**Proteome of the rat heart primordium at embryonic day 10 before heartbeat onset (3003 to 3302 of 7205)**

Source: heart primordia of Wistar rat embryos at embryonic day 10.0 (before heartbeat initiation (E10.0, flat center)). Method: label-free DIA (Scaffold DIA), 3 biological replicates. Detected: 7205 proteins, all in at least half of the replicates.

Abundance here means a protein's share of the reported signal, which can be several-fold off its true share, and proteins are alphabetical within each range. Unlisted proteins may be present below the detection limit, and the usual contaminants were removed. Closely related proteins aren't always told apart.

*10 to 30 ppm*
gene	accession	protein
Aars2	D3ZX08	Alanine--tRNA ligase, mitochondrial
Abat	P50554	4-aminobutyrate aminotransferase, mitochondrial
Abcd3	P16970	ATP-binding cassette sub-family D member 3
Ablim1	A0A0G2JW01	HP domain-containing protein
Acap2	Q5FVC7	Arf-GAP with coiled-coil, ANK repeat and PH domain-containing protein 2
Acot9	Q5U2X8	Acyl-CoA thioesterase 9
Adam10	Q10743	Disintegrin and metalloproteinase domain-containing protein 10
Adrm1	Q9JMB5	Proteasomal ubiquitin receptor ADRM1
Afg3l1	D3ZZ20	AFG3(ATPase family gene 3)-like 1 (S. cerevisiae)
Agk	D3Z9L0	Acylglycerol kinase
Agpat1	Q6MG85	1-acyl-sn-glycerol-3-phosphate acyltransferase
Ahsa2	A0A0G2K7W5	Activator of HSP90 ATPase homolog 2
Aif1l	D3ZRD9	Allograft inflammatory factor 1-like
Akap17a	F1MAF2	A-kinase-anchoring protein 17A
Akt1s1	D3ZH75	AKT1 substrate 1
Alg10b	O88788	Dol-P-Glc:Glc(2)Man(9)GlcNAc(2)-PP-Dol alpha-1,2-glucosyltransferase
Alg5	Q4QQS6	Dolichyl-phosphate beta-glucosyltransferase
Amph	O08838	Amphiphysin
Ankmy2	A0A0G2K8N6	Ankyrin repeat and MYND domain-containing 2
Ap3s2	A0A0G2K302	Adaptor-related protein complex 3 subunit sigma 2
Apaf1	Q9EPV5	Apoptotic protease-activating factor 1
Apool	Q5U1W6	MICOS complex subunit
Araf	P14056	Serine/threonine-protein kinase A-Raf
Arfgap3	Q4KLN7	ADP-ribosylation factor GTPase-activating protein 3
Arhgap12	A0A0G2K1Z2	Rho GTPase-activating protein 12
Arrb1	P29066	Beta-arrestin-1
Ascc1	G3V619	Activating signal cointegrator 1 complex subunit 1
Atad2	D3ZJD2	ATPase family, AAA domain-containing 2
Atg2b	F1MAF8	Autophagy-related 2B
Atg7	Q641Y5	Ubiquitin-like modifier-activating enzyme ATG7
Atm	D4ACL8	Serine-protein kinase ATM
Atr	D3Z822	Serine/threonine-protein kinase ATR
Auh	F1LU71	Methylglutaconyl-CoA hydratase, mitochondrial
Bag1	B0K019	BAG family molecular chaperone regulator 1
Birc5	Q9JHY7	Baculoviral IAP repeat-containing protein 5
Bub1	D4A5D3	BUB1 mitotic checkpoint serine/threonine kinase
Bud13	Q4QQU1	BUD13 homolog
Ca13	B5DFG6	Carbonic anhydrase
Cask	Q62915	Peripheral plasma membrane protein CASK
Casp9	Q9JHK1	Caspase 9, isoform CRA_a
Ccdc12	D4A4Z0	Coiled-coil domain containing 12 (Predicted), isoform CRA_a
Ccdc25	D4AAU6	Coiled-coil domain-containing protein 25
Ccdc88a	D3ZYD7	Coiled coil domain-containing 88A
Ccna2	G3V802	Cyclin-A2
Ccnh	Q9R1A0	Cyclin-H
Ccz1b	A0A140UHX9	CCZ1 homolog B, vacuolar protein-trafficking and biogenesis-associated
Cd3eap	D4ADE7	CD3e molecule associated protein
Cdc20	Q62623	Cell division cycle protein 20 homolog
Cdca2	D4ADI8	Cell division cycle-associated 2
Cdca5	M0R5F5	Cell division cycle-associated 5
Cdca7l	Q4G059	Cell division cycle-associated 7-like protein
Cdkn2aip	Q5U2X0	CDKN2A-interacting protein
Chm	P37727	Rab proteins geranylgeranyltransferase component A 1
Chp1	P61023	Calcineurin B homologous protein 1
Cip2a	D3ZF50	Cellular inhibitor of PP2A
Clk2	A0A0G2K5Q8	Secretory carrier-associated membrane protein
Cnot8	Q5U2U9	Poly(A)-specific ribonuclease
Cnpy4	B1WC84	Canopy 4 homolog (Zebrafish)
Coa7	D4AC65	Cytochrome c oxidase assembly factor 7
Cpsf4	Q5FVR7	Cleavage and polyadenylation specificity factor subunit 4
Crym	Q9QYU4	Ketimine reductase mu-crystallin
Cryz	Q6AYT0	Quinone oxidoreductase
Ctcf	Q9R1D1	Transcriptional repressor CTCF
Ctdspl2	Q5XIK8	CTD small phosphatase-like protein 2
Cxxc1	A1A5S2	CXXC-type zinc finger protein 1
Cyp20a1	Q6P7D4	Cytochrome P450 20A1
Dcaf8	Q5U2M6	DDB1- and CUL4-associated factor 8
Dchs1	D4ACX8	Protocadherin-16
Dcp1a	D4AE80	Decapping mRNA 1A
Dcun1d1	A0A0G2K8D6	DCN1-like protein
Ddx49	E9PTF0	RNA helicase
Dennd10	F1LNS2	DENN domain-containing 10
Derl1	F7FNS3	Derlin
Dffa	A0A0G2JY18	DNA fragmentation factor subunit alpha
Dhrs7b	Q5RJY4	Dehydrogenase/reductase SDR family member 7B
Dna2	D3ZG52	DNA replication ATP-dependent helicase/nuclease DNA2
Dnajb12	Q5FVC4	DnaJ (Hsp40) homolog, subfamily B, member 12
Dnajb6	Q6AYU3	DnaJ homolog subfamily B member 6
Dnm1	P21575	Dynamin-1
Dock6	A0A0G2KAH4	Dedicator of cytokinesis 6
Dpf3	D3Z9E7	Double PHD fingers 3
Dscc1	D4ACA3	Sister chromatid cohesion protein DCC1
Dusp9	Q2YDV1	Dual specificity protein phosphatase
E2f4	D4A9V4	E2F transcription factor 4
Ece1	P42893	Endothelin-converting enzyme 1
Ecsit	Q5XIC2	Evolutionarily conserved signaling intermediate in Toll pathway, mitochondrial
Eipr1	Q5PPK9	EARP and GARP complex-interacting protein 1
Emc7	D3ZQL1	ER membrane protein complex subunit 7
Epb41l3	Q9JMB3	Erythrocyte membrane protein band 4.1-like 3
Epha4	D3ZZK3	Receptor protein-tyrosine kinase
Eps15	E9PSY8	Epidermal growth factor receptor pathway substrate 15
Ercc3	Q4G005	General transcription and DNA repair factor IIH helicase/translocase subunit XPB
Exosc5	F1LSX7	Exosome component 5
Fam169a	D3ZKX8	Family with sequence similarity 169, member A
Fam98c	F1LQ27	Family with sequence similarity 98, member C
Fastkd2	Q5M7V7	FAST kinase domain-containing protein 2, mitochondrial
Fbxl18	D3ZU50	F-box and leucine-rich repeat protein 18
Fbxw11	A0A0G2JVE0	F-box and WD repeat domain-containing 11
Fbxw8	P0DL28	F-box/WD repeat-containing protein 8
Flot1	Q9Z1E1	Flotillin-1
Fnbp1	Q8R511	Formin-binding protein 1
Fsaf1	Q3KRF3	40S small subunit processome assembly factor 1
Fyco1	D3Z9D2	FYVE and coiled-coil domain autophagy adaptor 1
G3V9J1	G3V9J1	Uncharacterized protein
Gbe1	A0A0G2JTB2	1,4-alpha-glucan branching enzyme
Glul	P09606	Glutamine synthetase
Gmppa	Q5XIC1	Mannose-1-phosphate guanylyltransferase regulatory subunit alpha
Golph3	Q9ERE4	Golgi phosphoprotein 3
Gprc5c	Q3KRC4	G-protein coupled receptor family C group 5 member C
Gpt2	Q7TP13	alanine transaminase
Gsk3a	P18265	Glycogen synthase kinase-3 alpha
Gss	P46413	Glutathione synthetase
Gstm5	Q9Z1B2	Glutathione S-transferase Mu 5
Gyg1	O08730	Glycogenin-1
Gys1	A2RRU1	Glycogen [starch] synthase, muscle
Hadh	Q9WVK7	Hydroxyacyl-coenzyme A dehydrogenase, mitochondrial
Hccs	D3ZL85	Holocytochrome c-type synthase
Hexa	Q641X3	Beta-hexosaminidase subunit alpha
Hmgcl	P97519	Hydroxymethylglutaryl-CoA lyase, mitochondrial
Hs1bp3	D4A6D9	HCLS1-binding protein 3
Ift56	Q5U2N8	Intraflagellar transport protein 56
Igfbp2	P12843	Insulin-like growth factor-binding protein 2
Ints5	D3ZTW1	Integrator complex subunit 5
Ints8	D3ZLQ6	Integrator complex subunit 8
Isca1	Q80W96	Iron-sulfur cluster assembly 1 homolog, mitochondrial
Itch	A0A0G2K9T1	E3 ubiquitin-protein ligase
Itih1	B2RYM3	Inter-alpha trypsin inhibitor, heavy chain 1
Kank1	D4AE58	KN motif and ankyrin repeat domains 1
Kdm4a	A0A0G2K5I7	[Histone H3]-trimethyl-L-lysine(9) demethylase
Khnyn	D3Z8M3	KH and NYN domain-containing
Kif1a	F1M4A4	Kinesin-like protein KIF1A
Kif1b	O88658	Kinesin-like protein KIF1B
Kifbp	Q4G074	KIF-binding protein
Kri1	A0A0G2K4X2	Protein KRI1 homolog
L3hypdh	D3ZV91	Trans-3-hydroxy-L-proline dehydratase
Lamb2	P15800	Laminin subunit beta-2
Lars2	A0A0G2K9E5	Leucyl-tRNA synthetase
Leng8	D3ZX52	Leukocyte receptor cluster member 8
Leo1	Q641X2	RNA polymerase-associated protein LEO1
Lman2l	F7F3Z1	Lectin, mannose-binding 2-like
Lrch3	D4A8M4	Leucine-rich repeats and calponin homology domain-containing 3
Lrrc45	A0A0G2JUG6	Leucine-rich repeat-containing 45
Lrrfip2	Q4V7E8	Leucine-rich repeat flightless-interacting protein 2
Lsm2	Q6MG66	LSM2 homolog, U6 small nuclear RNA and mRNA degradation-associated
Lum	P51886	Lumican
Lypla1	P70470	Acyl-protein thioesterase 1
Med1	D3ZRN2	Mediator of RNA polymerase II transcription subunit 1
Mettl18	Q4KM84	Histidine protein methyltransferase 1 homolog
Mettl2b	D3ZQ63	Methyltransferase-like protein
Mmut	D3ZKG1	Methylmalonyl-CoA isomerase
Mpp2	D3ZAA9	MAGUK p55 subfamily member 2
Mrpl13	Q5XFW4	Mitochondrial ribosomal protein L13
Mrpl4	D4A131	Mitochondrial ribosomal protein L4
Mrpl41	Q5BJX1	Large ribosomal subunit protein mL41
Msh3	F1LQM8	DNA mismatch repair protein
Mycbp2	D4A2D3	RCR-type E3 ubiquitin transferase
Nadk2	Q1HCL7	NAD kinase 2, mitochondrial
Naf1	Q52KK4	H/ACA ribonucleoprotein complex non-core subunit NAF1
Nanp	Q5M969	N-acylneuraminate-9-phosphatase
Ncapg2	D4AAL2	Non-SMC condensin II complex, subunit G2
Ncaph2	Q4V8I2	Condensin-2 complex subunit H2
Ncdn	O35095	Neurochondrin
Ncs1	P62168	Neuronal calcium sensor 1
Ndufaf3	O08776	NADH dehydrogenase [ubiquinone] 1 alpha subcomplex assembly factor 3
Nectin2	Q5FVC5	Nectin cell adhesion molecule 2
Nkap	Q4V7C9	NF-kappa-B-activating protein
Nop53	Q6QLN3	Ribosome biogenesis protein NOP53
Nop9	D3ZKI9	NOP9 nucleolar protein
Npc1	G3V7K5	NPC intracellular cholesterol transporter 1
Nr6a1	E9PSV7	Nuclear receptor subfamily 6, group A, member 1
Nras	Q04970	GTPase NRas
Nrk	F1LZB6	Nik-related kinase
Nsmce2	Q4V8A0	E3 SUMO-protein ligase NSE2
Nsun6	B1WC69	NOL1/NOP2/Sun domain family, member 6 (Predicted)
Nt5c3a	B2GUX5	5'-nucleotidase
Nudcd3	A0A0G2K226	NudC domain-containing 3
Nufip1	Q641W3	FMR1-interacting protein NUFIP1
Numb	Q2LC84	Protein numb homolog
Nxn	D4A0M2	Nucleoredoxin
Nynrin	M0RAC3	NYN domain and retroviral integrase-containing
Orc2	Q75PQ8	Origin recognition complex subunit 2
Orc4	Q6P9Z8	Origin recognition complex subunit 4
Orc5	A0A0G2K6D6	Origin recognition complex, subunit 5
Os9	Q5RKH6	Protein OS-9
P3h1	Q9R1J8	Prolyl 3-hydroxylase 1
Palm3	D4A1J3	Paralemmin 3
Pals1	B4F7E7	Protein PALS1
Pard6b	D4A2F2	Par-6 (Partitioning defective 6) homolog beta (C. elegans) (Predicted)
Pask	Q5PQT0	PAS domain containing serine/threonine kinase, isoform CRA_a
Patz1	D3ZX15	POZ (BTB) and AT hook-containing zinc finger 1
Pccb	P07633	Propionyl-CoA carboxylase beta chain, mitochondrial
Pcf11	D3ZY40	PCF11 cleavage and polyadenylation factor subunit
Pdcl	Q63737	Phosducin-like protein
Pde12	Q6AXQ5	2',5'-phosphodiesterase 12
Pdpk1	O55173	3-phosphoinositide-dependent protein kinase 1
Pfdn5	B5DFN4	Prefoldin 5 (Predicted), isoform CRA_a
Phf14	A0A0G2K7P2	PHD finger protein 14
Pitpna	P16446	Phosphatidylinositol transfer protein alpha isoform
Plcb3	Q99JE6	1-phosphatidylinositol 4,5-bisphosphate phosphodiesterase beta-3
Pld3	Q5FVH2	5'-3' exonuclease PLD3
Plod1	Q63321	Procollagen-lysine,2-oxoglutarate 5-dioxygenase 1
Plxna1	D3Z981	Plexin A1
Poglut2	B5DFA5	KDEL (Lys-Asp-Glu-Leu) containing 1, isoform CRA_a
Polr3e	D3ZP45	Polymerase (RNA) III (DNA directed) polypeptide E (Predicted)
Pom121	P52591	Nuclear envelope pore membrane protein POM 121
Ppp2ca	P63331	Serine/threonine-protein phosphatase 2A catalytic subunit alpha isoform
Ppp3ca	P63329	Protein phosphatase 3 catalytic subunit alpha
Prcp	D4AA31	Prolylcarboxypeptidase
Prpf38b	Q6AXY7	Pre-mRNA-splicing factor 38B
Ptpn12	G3V7Q4	Tyrosine-protein phosphatase non-receptor type 12
Ptrh2	Q5XI86	Aminoacyl-tRNA hydrolase
Pygm	P09812	Glycogen phosphorylase, muscle form
Rabggtb	Q08603	Geranylgeranyl transferase type-2 subunit beta
Rabif	Q08326	Guanine nucleotide exchange factor MSS4
Rad51ap1	A1A5P3	RAD51-associated protein 1
Raf1	P11345	RAF proto-oncogene serine/threonine-protein kinase
Ranbp9	F1LVV3	RAN-binding protein 9
Rbbp9	O88350	Serine hydrolase RBBP9
Rbm38	D3ZGE9	RNA-binding motif protein 38
Rcor1	F1LXS5	REST corepressor 1
Reep3	D4A0H1	Receptor expression-enhancing protein
Reep6	Q5XI60	Receptor expression-enhancing protein 6
Rela	Q7TQN4	Transcription factor p65
Relch	D3ZJ01	RAB11-binding and LisH domain, coiled-coil and HEAT repeat-containing
Rexo2	Q5U1X1	Oligoribonuclease, mitochondrial
RGD1561102	D3ZV36	40S ribosomal protein S12
RGD1561590	G3V7F6	18 kDa Sin3-associated polypeptide
Rhoc	A0A0G2K6E0	Ras homolog family member C
Rhot2	Q7TSA0	Mitochondrial Rho GTPase 2
Riok1	G3V7T0	Serine/threonine-protein kinase RIO1
Rnaseh2c	D4A434	Ribonuclease H2, subunit C
Rnf113a1	Q5PPN1	RING finger protein 113A-like
Rnf2	Q4KLY4	E3 ubiquitin-protein ligase RING2
Rnf7	D3Z8P1	Ring finger protein 7
Samd4b	D4A769	Sterile alpha motif domain-containing 4B
Scarb2	P27615	Lysosome membrane protein 2
Scyl2	A0A0G2JVC2	SCY1-like pseudokinase 2
Sdf4	Q91ZS3	45 kDa calcium-binding protein
Selenoh	A0A0G2K8K5	Selenoprotein H
Setd1a	A0A0G2K6T6	SET domain-containing 1A, histone lysine methyltransferase
Setx	D4AEB3	Senataxin
Sh3bgrl	B5DFD8	SH3 domain-binding glutamic acid-rich-like protein
Sh3bgrl3	B2RZ27	SH3 domain-binding glutamic acid-rich-like protein 3
Slc1a4	Q76GL9	Amino acid transporter
Slc4a1ap	D3ZTF1	Solute carrier family 4 member 1 adaptor protein
Slc7a5	Q63016	Large neutral amino acids transporter small subunit 1
Slc7a6os	G3V8N8	Probable RNA polymerase II nuclear localization protein SLC7A6OS
Smc6	D4AB26	SMC6 structural maintenance of chromosomes 6-like 1 (Yeast) (Predicted)
Smtnl2	D3ZUC1	Smoothelin-like 2
Sncb	Q63754	Beta-synuclein
Snx17	Q6AYS6	Sorting nexin-17
Sos1	D4A3T0	SOS Ras/Rac guanine nucleotide exchange factor 1
Spin1	Q4V8J7	Spindlin-1
Spon1	P35446	Spondin-1
Spr	P18297	Sepiapterin reductase
Src	Q9WUD9	Proto-oncogene tyrosine-protein kinase Src
Stat5b	P52632	Signal transducer and activator of transcription 5B
Stx6	Q63635	Syntaxin-6
Suds3	M0RBT5	SDS3 homolog, SIN3A corepressor complex component
Supv3l1	Q5EBA1	ATP-dependent RNA helicase SUPV3L1, mitochondrial
Suz12	A0A0G2K2I0	SUZ12 polycomb repressive complex 2 subunit
Syap1	F7F350	Synapse associated protein 1, isoform CRA_a
Taf6	Q63801	Transcription initiation factor TFIID subunit 6
Taf9	Q5BKE0	Transcription initiation factor TFIID subunit 9
Tars2	Q68FW7	Threonine--tRNA ligase, mitochondrial
Tcf25	D3ZC46	Transcription factor 25
Thg1l	Q5M965	Probable tRNA(His) guanylyltransferase
Tmed1	Q5BK85	Transmembrane emp24 domain-containing protein 1
Tnc	A0A0G2K1L0	Tenascin C
Tnnc1	Q4PP99	Cardiac troponin C
Tnni1	P13413	Troponin I, slow skeletal muscle
Top3b	D4A9Z2	DNA topoisomerase
Tp53i11	B3DMA0	Tumor protein p53-inducible protein 11
Trh	P01150	Pro-thyrotropin-releasing hormone
Triobp	A0A0G2K1P8	TRIO and F-actin-binding protein
Tsc2	P49816	Tuberin
Tsen34	Q5XIB7	tRNA-splicing endonuclease subunit Sen34
Ttc3	D3ZSP7	E3 ubiquitin-protein ligase TTC3
Tubgcp3	A0A0G2JUU7	Gamma-tubulin complex component
Uaca	D3ZGS5	Uveal autoantigen with coiled-coil domains and ankyrin repeats
Ubl7	Q6AY24	Bone marrow stromal cell-derived ubiquitin-like protein
Ubr1	D3ZQC6	E3 ubiquitin-protein ligase
Upf3b	A0A0U1RRP3	UPF3 regulator of nonsense transcripts homolog B (Yeast) (Predicted)
Usp36	D3ZNQ4	Ubiquitin specific protease 36 (Predicted)
Utf1	M0RAP1	Undifferentiated embryonic cell transcription factor 1
Vps16	Q642A9	Vacuolar protein sorting-associated protein 16 homolog
Wasf1	Q5BJU7	Actin-binding protein WASF1
Washc1	B2RYF7	WASH complex subunit 1
Wdr55	A1L112	WD repeat-containing protein 55
Wdr82	M0R565	WD repeat domain 82
Wdr91	B2RYI0	WD repeat-containing protein 91
Wrnip1	Q8CG07	ATPase WRNIP1
Ybx2	D4A3P0	Y box-binding protein 2
Yeats4	B2RYE9	YEATS domain containing 4 (Predicted), isoform CRA_b
Zdbf2	D4A582	Zinc finger, DBF-type-containing 2
Zfp219	Q66H48	Zinc finger protein 219
Zfp532	A0A0G2JZQ5	Zinc finger protein 532
Zfp608	D3ZNA1	Zinc finger protein 608
Znf622	Q7TM96	Cytoplasmic 60S subunit biogenesis factor ZNF622
Zng1	Q99MB4	Zinc-regulated GTPase metalloprotein activator 1